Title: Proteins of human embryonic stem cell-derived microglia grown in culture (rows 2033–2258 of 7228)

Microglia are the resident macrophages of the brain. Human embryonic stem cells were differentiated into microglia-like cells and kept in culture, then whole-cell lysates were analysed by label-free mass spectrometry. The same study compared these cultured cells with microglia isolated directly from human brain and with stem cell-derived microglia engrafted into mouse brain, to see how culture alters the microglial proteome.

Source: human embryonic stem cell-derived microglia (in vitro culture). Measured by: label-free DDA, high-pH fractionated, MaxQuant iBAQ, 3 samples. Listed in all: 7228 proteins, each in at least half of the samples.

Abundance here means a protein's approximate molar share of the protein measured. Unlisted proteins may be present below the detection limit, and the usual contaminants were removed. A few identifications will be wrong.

Rank	Gene	Amount (ppm)	Found in
2033	NFU1	45	3/3
2034	UGDH	45	3/3
2035	USP9X	45	3/3
2036	CAD	45	3/3
2037	COX6B1	45	3/3
2038	STX5	45	3/3
2039	ALDH1B1	45	3/3
2040	MRPS22	45	3/3
2041	ALDH4A1	44	3/3
2042	TUBA1C	44	3/3
2043	SNX17	44	3/3
2044	XRN2	44	3/3
2045	SHPK	44	3/3
2046	MFSD12	44	3/3
2047	COPS5	44	3/3
2048	GPRIN3	44	3/3
2049	CRK	44	3/3
2050	TPD52	44	3/3
2051	SNX4	44	3/3
2052	RO60	44	3/3
2053	VPS26B	44	3/3
2054	ZMPSTE24	44	3/3
2055	CHMP6	44	3/3
2056	PTPN12	44	3/3
2057	GLG1	44	3/3
2058	EIF2B4	44	3/3
2059	GPS1	43	3/3
2060	RAB8B	43	3/3
2061	GNG5	43	2/3
2062	GHITM	43	3/3
2063	DCTN6	43	3/3
2064	APOOL	43	3/3
2065	TIAL1	43	3/3
2066	ATAD1	43	3/3
2067	OSBPL8	43	3/3
2068	PDXDC1	43	3/3
2069	CDK5RAP3	43	3/3
2070	DTX3L	43	3/3
2071	LSS	43	3/3
2072	SLC39A11	43	3/3
2073	HYPK	43	3/3
2074	CARS1	43	3/3
2075	MRPL20	43	3/3
2076	NUMB	43	3/3
2077	NAE1	43	3/3
2078	EML2	43	3/3
2079	MFF	43	3/3
2080	VSIG4	43	3/3
2081	CD74	43	3/3
2082	PCCA	43	3/3
2083	CARD19	43	3/3
2084	LPCAT3	43	3/3
2085	DCK	43	3/3
2086	GAMT	43	3/3
2087	GFUS	43	3/3
2088	RPL22L1	43	3/3
2089	SPART	43	3/3
2090	UQCC2	43	3/3
2091	SNAP29	43	3/3
2092	FAM50A	43	3/3
2093	EIF2A	42	3/3
2094	UBA7	42	3/3
2095	SNRNP40	42	3/3
2096	ARL15	42	3/3
2097	PITRM1	42	3/3
2098	PCBD2	42	3/3
2099	H2AX	42	3/3
2100	UBE2E2	42	3/3
2101	NUP93	42	3/3
2102	UBL4A	42	3/3
2103	TSPAN3	42	3/3
2104	CHMP2A	42	3/3
2105	NHERF1	42	3/3
2106	CERT1	42	3/3
2107	ITGB5	42	3/3
2108	TPR	42	3/3
2109	EMC3	42	3/3
2110	ENOSF1	42	3/3
2111	IGBP1	42	3/3
2112	DNAJC13	42	3/3
2113	PTP4A2	42	3/3
2114	TUBB4A	42	3/3
2115	PRPF8	42	3/3
2116	PFKM	42	3/3
2117	NIPSNAP1	41	3/3
2118	DOCK8	41	3/3
2119	ACADSB	41	3/3
2120	HMGCS1	41	3/3
2121	RNASE1	41	3/3
2122	OSBP	41	3/3
2123	ANXA3	41	3/3
2124	PFKFB2	41	3/3
2125	GSTT1	41	3/3
2126	OSBPL11	41	3/3
2127	BABAM2	41	3/3
2128	MAPKAPK3	41	3/3
2129	MRPL19	41	3/3
2130	SMU1	41	3/3
2131	PSPH	41	3/3
2132	ATXN2L	41	3/3
2133	SLC30A1	41	3/3
2134	MTX2	41	3/3
2135	NDUFA12	41	3/3
2136	CLPB	41	3/3
2137	ISYNA1	41	3/3
2138	NUP37	41	3/3
2139	SNX30	41	3/3
2140	RBMS1	41	3/3
2141	VPS36	41	3/3
2142	CXorf38	41	3/3
2143	ASAP1	41	3/3
2144	TMX2	41	3/3
2145	ERMP1	41	3/3
2146	SLC16A1	41	3/3
2147	FBH1	41	3/3
2148	PPP1R8	41	3/3
2149	ARPC1A	41	3/3
2150	PARP9	41	3/3
2151	WASHC5	41	3/3
2152	GUK1	40	3/3
2153	TMEM106B	40	3/3
2154	SEC23IP	40	3/3
2155	BIN1	40	3/3
2156	SQLE	40	3/3
2157	MYO1C	40	3/3
2158	FKBP8	40	3/3
2159	RWDD1	40	3/3
2160	PSMF1	40	3/3
2161	PTPN11	40	3/3
2162	ADA	40	3/3
2163	FAM120A	40	3/3
2164	ORMDL1	40	3/3
2165	GATD1	40	3/3
2166	EPS15	40	3/3
2167	IFI27L2	40	3/3
2168	SKAP2	40	3/3
2169	GMPS	40	3/3
2170	BRCC3	40	3/3
2171	SRM	40	3/3
2172	MIX23	40	3/3
2173	RAB4B	40	3/3
2174	LSM3	40	3/3
2175	BLOC1S5	40	3/3
2176	RAB42	39	3/3
2177	TIMMDC1	39	3/3
2178	DPM3	39	3/3
2179	RCSD1	39	3/3
2180	GNAQ	39	3/3
2181	NOP2	39	3/3
2182	CARM1	39	3/3
2183	CPNE1	39	3/3
2184	SUMF2	39	3/3
2185	SH3KBP1	39	3/3
2186	TMEM65	39	3/3
2187	RASA1	39	3/3
2188	SPRYD4	39	3/3
2189	APH1A	39	3/3
2190	MRPL34	39	3/3
2191	CEBPB	39	3/3
2192	TOMM34	39	3/3
2193	NIP7	39	3/3
2194	GRIPAP1	39	3/3
2195	DHRS1	39	3/3
2196	TMEM214	39	3/3
2197	DDX21	39	3/3
2198	VMA22	39	3/3
2199	PPP4C	39	3/3
2200	PPP1R9B	39	3/3
2201	BACC1	39	3/3
2202	PPM1B	39	3/3
2203	ADGRE5	39	3/3
2204	SLC11A1	39	3/3
2205	PALD1	38	3/3
2206	PNKD	38	3/3
2207	LIX1L	38	2/3
2208	APIP	38	3/3
2209	SH3GLB2	38	3/3
2210	LIMA1	38	3/3
2211	SLC38A7	38	3/3
2212	COMMD10	38	3/3
2213	RPL26L1	38	3/3
2214	FAHD1	38	3/3
2215	PCCB	38	3/3
2216	UBL5	38	3/3
2217	RMDN1	38	3/3
2218	CD2AP	38	3/3
2219	SEPHS1	38	3/3
2220	METAP2	38	3/3
2221	LLPH	38	2/3
2222	COASY	38	3/3
2223	SEL1L	38	3/3
2224	MSRA	38	3/3
2225	TMEM245	38	3/3
2226	PARVB	38	3/3
2227	PSPC1	38	3/3
2228	OXNAD1	38	3/3
2229	EIF2B2	38	3/3
2230	RUFY1	38	3/3
2231	CERS2	38	3/3
2232	ARFGAP2	38	3/3
2233	PEF1	38	3/3
2234	MRPS18B	38	3/3
2235	RNF213	38	3/3
2236	SLC30A7	38	3/3
2237	FABP4	38	3/3
2238	ARHGAP9	37	3/3
2239	PDLIM7	37	3/3
2240	NAT1	37	3/3
2241	ELOVL1	37	3/3
2242	POLR2B	37	3/3
2243	TBC1D13	37	3/3
2244	SZRD1	37	3/3
2245	ESYT2	37	3/3
2246	MRPL53	37	3/3
2247	VPS11	37	3/3
2248	MRPS27	37	3/3
2249	NRAS	37	3/3
2250	SULT1A1/SULT1A2	37	3/3
2251	CHTOP	37	3/3
2252	DDX42	37	3/3
2253	NADK2	37	3/3
2254	SNF8	37	3/3
2255	ITGB3	37	3/3
2256	PAPSS2	37	3/3
2257	TPM1	37	3/3
2258	SCARB1	37	3/3